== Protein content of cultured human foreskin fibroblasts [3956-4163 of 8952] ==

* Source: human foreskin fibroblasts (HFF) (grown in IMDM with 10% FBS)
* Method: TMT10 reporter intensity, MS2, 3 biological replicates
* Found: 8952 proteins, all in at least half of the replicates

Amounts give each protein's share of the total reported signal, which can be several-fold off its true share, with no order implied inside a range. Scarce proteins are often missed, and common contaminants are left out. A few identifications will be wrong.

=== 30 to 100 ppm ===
* AAAS Aladin
* AAGAB Alpha- and gamma-adaptin-binding protein p34
* ADPRS ADP-ribosylhydrolase ARH3
* AFM Afamin
* ANKRD35 Ankyrin repeat domain-containing protein 35
* AP4E1 AP-4 complex subunit epsilon-1
* APOOL MICOS complex subunit MIC27
* ARG2 Arginase-2, mitochondrial
* ARHGAP26 Rho GTPase-activating protein 26
* ARL1 ADP-ribosylation factor-like protein 1
* ARL2 ADP-ribosylation factor-like protein 2
* ARL2BP ADP-ribosylation factor-like protein 2-binding protein
* ARL8A ADP-ribosylation factor-like protein 8A
* ARSB Arylsulfatase B
* ARVCF Splicing regulator ARVCF
* ASCC2 Activating signal cointegrator 1 complex subunit 2
* ATAD2B ATPase family AAA domain-containing protein 2B
* ATP6V1D V-type proton ATPase subunit D
* B4GALT4 Beta-1,4-galactosyltransferase 4
* BAZ2B Bromodomain adjacent to zinc finger domain protein 2B
* BPHL Serine hydrolase BPHL
* BRD7 Bromodomain-containing protein 7
* BUD31 Protein BUD31 homolog
* C17orf75 Protein Njmu-R1
* CAAP1 Caspase activity and apoptosis inhibitor 1
* CAMK1 Calcium/calmodulin-dependent protein kinase type 1
* CCDC137 Coiled-coil domain-containing protein 137
* CCDC43 Coiled-coil domain-containing protein 43
* CCDC9 Coiled-coil domain containing 9
* CDC42EP4 Cdc42 effector protein 4
* CDIPT CDP-diacylglycerol--inositol 3-phosphatidyltransferase
* CEP135 Centrosomal protein of 135 kDa
* CEP41 Centrosomal protein of 41 kDa
* CISD2 CDGSH iron-sulfur domain-containing protein 2
* CKMT1A Creatine kinase U-type, mitochondrial
* COL11A1 Collagen alpha-1(XI) chain
* COMMD3-BMI1 Polycomb complex protein BMI-1
* COMMD4 COMM domain-containing protein 4
* CSTF2 Cleavage stimulation factor subunit 2
* CYBC1 Cytochrome b-245 chaperone 1
* CYP2S1 Cytochrome P450 2S1
* DCXR L-xylulose reductase
* DDX55 ATP-dependent RNA helicase DDX55
* DES Desmin
* DHFR Dihydrofolate reductase
* DUS3L tRNA-dihydrouridine(47) synthase [NAD(P)(+)]-like
* DUSP12 Dual specificity protein phosphatase 12
* DYNLL2 Dynein light chain 2, cytoplasmic
* EDC3 Enhancer of mRNA-decapping protein 3
* EMC2 ER membrane protein complex subunit 2
* ERICH1 Glutamate-rich protein 1
* ESS2 Splicing factor ESS-2 homolog
* EXOSC7 Exosome complex component RRP42
* F11R Junctional adhesion molecule A
* F3 Tissue factor
* FHL3 Four and a half LIM domains protein 3
* FNTA Protein farnesyltransferase/geranylgeranyltransferase type-1 subunit alpha
* FTSJ1 tRNA (cytidine(32)/guanosine(34)-2'-O)-methyltransferase
* GALNT12 Polypeptide N-acetylgalactosaminyltransferase 12
* GGA2 ADP-ribosylation factor-binding protein GGA2
* GID8 Glucose-induced degradation protein 8 homolog
* GLUL Glutamine synthetase
* GNAI3 Guanine nucleotide-binding protein G(i) subunit alpha-3
* GOLPH3 Golgi phosphoprotein 3
* GPR107 Protein GPR107
* GPR108 Protein GPR108
* GSK3A Glycogen synthase kinase-3 alpha
* GTPBP10 GTP-binding protein 10
* GUF1 Translation factor GUF1, mitochondrial
* H1-1 Histone H1.1
* HEMK2 Methyltransferase HEMK2
* HMBS Porphobilinogen deaminase
* HMG20A High mobility group protein 20A
* HOOK2 Protein Hook homolog 2
* HS1BP3 HCLS1-binding protein 3
* INTS13 Integrator complex subunit 13
* IRF2BP1 Interferon regulatory factor 2-binding protein 1
* IRS1 Insulin receptor substrate 1
* ISG20L2 Interferon-stimulated 20 kDa exonuclease-like 2
* ITGA4 Integrin alpha-4
* KCTD10 BTB/POZ domain-containing adapter for CUL3-mediated RhoA degradation protein 3
* KDM4B Lysine-specific demethylase 4B
* KEAP1 Kelch-like ECH-associated protein 1
* KTI12 Protein KTI12 homolog
* LCLAT1 Lysocardiolipin acyltransferase 1
* LIMS1 LIM and senescent cell antigen-like-containing domain protein 1
* LONP2 Lon protease homolog 2, peroxisomal
* LSM2 U6 snRNA-associated Sm-like protein LSm2
* LSR Lipolysis-stimulated lipoprotein receptor
* MAN1A1 Mannosyl-oligosaccharide 1,2-alpha-mannosidase IA
* MAP2K7 Dual specificity mitogen-activated protein kinase kinase 7
* MAPK7 Mitogen-activated protein kinase 7
* MAPK8 Mitogen-activated protein kinase 8
* MCM3AP Germinal-center associated nuclear protein
* ME3 NADP-dependent malic enzyme, mitochondrial
* MED15 Mediator of RNA polymerase II transcription subunit 15
* MFF Mitochondrial fission factor
* MIB1 E3 ubiquitin-protein ligase MIB1
* MICOS13 MICOS complex subunit MIC13
* MORC3 MORC family CW-type zinc finger protein 3
* MPHOSPH8 M-phase phosphoprotein 8
* MRPL22 Large ribosomal subunit protein uL22m
* MRPL53 Large ribosomal subunit protein mL53
* MRPS6 Small ribosomal subunit protein bS6m
* MRPS7 Small ribosomal subunit protein uS7m
* MTPAP Poly(A) RNA polymerase, mitochondrial
* MVB12A Multivesicular body subunit 12A
* N4BP1 NEDD4-binding protein 1
* N4BP3 NEDD4-binding protein 3
* NAPRT Nicotinate phosphoribosyltransferase
* NARF Nuclear prelamin A recognition factor
* NCAPD3 Condensin-2 complex subunit D3
* NCOA4 Nuclear receptor coactivator 4
* NDUFA4 Cytochrome c oxidase subunit NDUFA4
* NDUFB11 NADH dehydrogenase [ubiquinone] 1 beta subcomplex subunit 11, mitochondrial
* NDUFC2/NDUFC2-KCTD14 NADH dehydrogenase [ubiquinone] 1 subunit C2
* NDUFS4 NADH dehydrogenase [ubiquinone] iron-sulfur protein 4, mitochondrial
* NDUFS8 NADH dehydrogenase [ubiquinone] iron-sulfur protein 8, mitochondrial
* NEMP1 Nuclear envelope integral membrane protein 1
* NFRKB Nuclear factor related to kappa-B-binding protein
* NOVA2 RNA-binding protein Nova-2
* NRBF2 Nuclear receptor-binding factor 2
* OCIAD1 OCIA domain-containing protein 1
* OSBPL10 Oxysterol-binding protein-related protein 10
* PDP1 [Pyruvate dehydrogenase [acetyl-transferring]]-phosphatase 1, mitochondrial
* PHLDA3 Pleckstrin homology-like domain family A member 3
* PIEZO1 Piezo-type mechanosensitive ion channel component 1
* PIGS GPI-anchor transamidase component PIGS
* PKP2 Plakophilin-2
* PLA2G15 Lysosomal phospholipase A and acyltransferase
* PLEKHM2 Pleckstrin homology domain-containing family M member 2
* PNO1 RNA-binding protein PNO1
* POLR1G DNA-directed RNA polymerase I subunit RPA34
* POSTN Periostin
* PPP2R5E Serine/threonine-protein phosphatase 2A 56 kDa regulatory subunit epsilon isoform
* PRC1 Protein regulator of cytokinesis 1
* PREB Guanine nucleotide-exchange factor SEC12
* PRORP Mitochondrial ribonuclease P catalytic subunit
* PRPF38B Pre-mRNA-splicing factor 38B
* PTGS2 Prostaglandin G/H synthase 2
* PTPN9 Tyrosine-protein phosphatase non-receptor type 9
* PUM2 Pumilio homolog 2
* RAB5A Ras-related protein Rab-5A
* RABAC1 Prenylated Rab acceptor protein 1
* RABGAP1L Rab GTPase-activating protein 1-like
* RAD18 E3 ubiquitin-protein ligase RAD18
* RAPGEF6 Rap guanine nucleotide exchange factor 6
* RCOR2 REST corepressor 2
* RIOK3 Serine/threonine-protein kinase RIO3
* RNASEH2B Ribonuclease H2 subunit B
* RPA2 Replication protein A 32 kDa subunit
* RPAP2 Putative RNA polymerase II subunit B1 CTD phosphatase RPAP2
* RPP40 Ribonuclease P protein subunit p40
* RTKN Rhotekin
* SALL1 Sal-like protein 1
* SELENOF Selenoprotein F
* SEMA6A Semaphorin-6A
* SF3B6 Splicing factor 3B subunit 6
* SHPRH E3 ubiquitin-protein ligase SHPRH
* SIRPA Tyrosine-protein phosphatase non-receptor type substrate 1
* SIRT2 NAD-dependent protein deacetylase sirtuin-2
* SLC20A2 Sodium-dependent phosphate transporter 2
* SLC29A1 Equilibrative nucleoside transporter 1
* SLC30A9 Proton-coupled zinc antiporter SLC30A9, mitochondrial
* SMAD5 Mothers against decapentaplegic homolog 5
* SMARCAL1 SWI/SNF-related matrix-associated actin-dependent regulator of chromatin subfamily A-like protein 1
* SMPD1 Sphingomyelin phosphodiesterase
* SNRNP27 U4/U6.U5 small nuclear ribonucleoprotein 27 kDa protein
* SNRPC U1 small nuclear ribonucleoprotein C
* SNUPN Snurportin-1
* SOWAHC Ankyrin repeat domain-containing protein SOWAHC
* SPAG7 Sperm-associated antigen 7
* SPATS2 Spermatogenesis-associated serine-rich protein 2
* SPC25 Kinetochore protein Spc25
* SUMO2 Small ubiquitin-related modifier 2
* SYNC Syncoilin
* TAF15 TATA-binding protein-associated factor 2N
* TAOK3 Serine/threonine-protein kinase TAO3
* TAX1BP3 Tax1-binding protein 3
* TBC1D24 TBC1 domain family member 24
* TBCEL Tubulin-specific chaperone cofactor E-like protein
* TDP1 Tyrosyl-DNA phosphodiesterase 1
* TEAD3 Transcriptional enhancer factor TEF-5
* THBS3 Thrombospondin-3
* TIMM21 Mitochondrial import inner membrane translocase subunit Tim21
* TMEM181 Transmembrane protein 181
* TMEM70 Transmembrane protein 70, mitochondrial
* TOMM20 Mitochondrial import receptor subunit TOM20 homolog
* TOP3A DNA topoisomerase 3-alpha
* TPRN Taperin
* TRAFD1 TRAF-type zinc finger domain-containing protein 1
* TTI1 TELO2-interacting protein 1 homolog
* TTYH3 Protein tweety homolog 3
* UBAP1 Ubiquitin-associated protein 1
* VEZF1 Vascular endothelial zinc finger 1
* VPS25 Vacuolar protein-sorting-associated protein 25
* VWA5A von Willebrand factor A domain-containing protein 5A
* WBP2 WW domain-binding protein 2
* WDR35 WD repeat-containing protein 35
* WDSUB1 WD repeat, SAM and U-box domain-containing protein 1
* XIAP E3 ubiquitin-protein ligase XIAP
* YES1 Tyrosine-protein kinase Yes
* ZCCHC3 Zinc finger CCHC domain-containing protein 3
* ZNF281 Zinc finger protein 281
* ZNF423 Zinc finger protein 423
* ZNF687 Zinc finger protein 687
* ZNFX1 NFX1-type zinc finger-containing protein 1
* ZNG1B/ZNG1E/ZNG1C Zinc-regulated GTPase metalloprotein activator 1B